ubc-20 (UBC core domain-containing protein) in Caenorhabditis elegans

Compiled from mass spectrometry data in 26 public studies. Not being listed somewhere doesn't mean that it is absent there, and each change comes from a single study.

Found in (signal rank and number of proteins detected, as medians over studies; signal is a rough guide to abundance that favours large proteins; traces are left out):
* embryo [rank 530 of 1900 (1 study)]
* whole body [rank 840 of 4700 (7 studies, 660 to 1400)]
* larva [rank 820 of 3300 (1 study)]
* dauer larva [rank 810 of 3100 (1 study)]
* young adult [rank 1100 of 4900 (3 studies, 760 to 2700)]
* whole animal [rank 1100 of 4700 (4 studies, 900 to 1700)]
* whole organism [rank 1200 of 4100 (6 studies, 620 to 1600)]
* gonad [rank 970 of 2500 (1 study)]
* intestine [rank 940 of 2100 (1 study)]
* adult worm [rank 1300 of 2100 (1 study)]

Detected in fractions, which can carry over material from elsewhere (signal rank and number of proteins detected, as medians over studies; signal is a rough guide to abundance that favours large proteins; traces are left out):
* whole-animal lysate, soluble fraction [rank 1000 of 4000 (1 study)]

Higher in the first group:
* added Sip1 vs no added chaperone [insoluble fraction of lysate from non-synchronized hsp-17 deletion Caenorhabditis elegans heated at 37 °C]: 2-fold (n=4)

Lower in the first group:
* day 6 vs day 0, wild type [insoluble protein aggregates from Caenorhabditis elegans]: 1.6-fold (n=3)